## CG12140 (Electron transfer flavoprotein-ubiquinone oxidoreductase) in Drosophila melanogaster

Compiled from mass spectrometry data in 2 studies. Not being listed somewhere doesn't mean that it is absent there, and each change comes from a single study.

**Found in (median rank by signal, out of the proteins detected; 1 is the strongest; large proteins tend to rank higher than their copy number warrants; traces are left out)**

- female reproductive tract: no. 320 of 1700 (1 study)
- male accessory gland: no. 340 of 1500 (1 study)
- whole body: no. 610 of 3100 (1 study)